Title: PAB1-binding protein 2 (PBP2) in Saccharomyces cerevisiae

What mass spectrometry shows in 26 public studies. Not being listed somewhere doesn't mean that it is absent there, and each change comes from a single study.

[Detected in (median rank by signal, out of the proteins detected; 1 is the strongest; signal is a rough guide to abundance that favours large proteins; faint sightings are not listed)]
cultured cells | no. 2300 of 3900 (19 studies, middle half 2200 to 2500)

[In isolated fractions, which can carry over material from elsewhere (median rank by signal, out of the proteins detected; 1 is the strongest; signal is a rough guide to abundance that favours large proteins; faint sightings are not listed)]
cultured cells, chromatin | no. 870 of 4000 (1 study)

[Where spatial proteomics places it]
cytosol (UniProt gives nucleus) | yeast cells

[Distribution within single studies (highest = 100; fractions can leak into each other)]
fractions of cultured cells: 3,000 g pellet 100, 6,000 g pellet 91, 1,000 g pellet 86, 12,000 g pellet 83, down to cytosol 3

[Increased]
Saccharomyces cerevisiae chemostat cultures at dilution rate 0.2 per hour; nitrogen limitation (C/N 30) vs carbon limitation: 1.9-fold (n=2)
Saccharomyces cerevisiae chemostat cultures at dilution rate 0.2 per hour; nitrogen limitation (C/N 50) vs carbon limitation: 2.4-fold (n=2)
Saccharomyces cerevisiae chemostat cultures at dilution rate 0.2 per hour; nitrogen limitation (C/N 115) vs carbon limitation: 2.5-fold (n=2)
sucrose gradient fractions of formaldehyde-crosslinked cytoplasmic extracts from Saccharomyces cerevisiae BY4741 cells; 0.45 mM H2O2 (15 min) vs untreated, monosome fraction: 4.6-fold (n=4)
sucrose gradient fractions of formaldehyde-crosslinked cytoplasmic extracts from Saccharomyces cerevisiae BY4741 cells; 10 mM 3-AT (15 min) vs untreated, monosome fraction: 5.5-fold (n=4)
diploid SK1 budding yeast cells; 10 h vs 0 h in sporulation medium: 1.8-fold (n=3)
haploid Saccharomyces cerevisiae cells grown in SCD medium; antimycin A vs no antimycin A, 20 h glucose starvation: 2.1-fold (n=4)

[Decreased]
Saccharomyces cerevisiae BY4741 cells; 2 h glycerol at 37°C vs glucose, wild type: 1.8-fold (n=4)
clarified lysate of Saccharomyces cerevisiae BY4742 cells from log-phase culture; desiccated and rehydrated soluble fraction vs total lysate: 2-fold (n=3)
haploid Saccharomyces cerevisiae cells grown in SCD medium; glucose starvation in SC medium for 20 h vs exponential growth in glucose medium: 1.9-fold (n=4)

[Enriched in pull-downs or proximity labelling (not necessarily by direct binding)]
GFP-trap pull-downs from Saccharomyces cerevisiae W303 cells; Mcm4-GFP pull-down vs untagged control, both with MMS: 3.6-fold (n=3)

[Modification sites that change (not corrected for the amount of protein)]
S53 phosphorylation (P38151): Saccharomyces cerevisiae cells grown in SD medium; 8 days of starvation vs exponential growth, both untreated: 2.5-fold lower (n=3)
S53 phosphorylation (P38151): Saccharomyces cerevisiae cells grown in SD medium; heat shock vs exponential growth, both untreated: 2.8-fold higher (n=3)
S53 phosphorylation (P38151): Saccharomyces cerevisiae BY4741 cells; starvation vs exponential growth: 2.2-fold lower (n=2)
T13 phosphorylation (P38151): Saccharomyces cerevisiae cells grown in synthetic dextrose complete medium; rapamycin for 1 h vs untreated, in npr1 deletion cells: 1.8-fold higher (n=3)